Title: CNAG_04209, Voltage-gated potassium channel protein beta-2 subunit in Cryptococcus neoformans [J9VR76]

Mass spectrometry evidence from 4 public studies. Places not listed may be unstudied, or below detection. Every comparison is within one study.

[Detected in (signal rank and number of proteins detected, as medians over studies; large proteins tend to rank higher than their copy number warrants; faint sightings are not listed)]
* cultured cells  rank 370 of 2700 (3 studies, 370 to 490)

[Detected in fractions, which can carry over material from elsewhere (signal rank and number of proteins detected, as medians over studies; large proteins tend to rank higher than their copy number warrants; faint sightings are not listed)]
* cultured cells, cytoplasm  rank 130 of 820 (1 study)

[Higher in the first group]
* DMEM at 37°C and 5% CO2 vs YPD at 30°C, wild type, in Cryptococcus neoformans KN99 cells: 1.7x (n=4)

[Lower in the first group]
* latent isolate UgCl223 vs reference strain KN99α, in Cryptococcus neoformans serotype A strains cultured in YPD broth: 1.8x (n=4)